**Mycolicibacterium smegmatis sdhB succinate dehydrogenase, iron-sulfur protein**

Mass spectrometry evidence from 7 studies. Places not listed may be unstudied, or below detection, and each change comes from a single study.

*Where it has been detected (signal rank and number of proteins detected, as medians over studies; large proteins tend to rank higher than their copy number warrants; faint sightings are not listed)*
  cultured cells [rank 280 of 3200 (6 studies, 80 to 1200)]

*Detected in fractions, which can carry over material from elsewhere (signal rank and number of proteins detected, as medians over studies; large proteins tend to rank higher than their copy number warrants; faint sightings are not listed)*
  cultured cells, soluble fraction [rank 270 of 1600 (1 study)]
  cultured cells, ribosomes [rank 660 of 3100 (1 study)]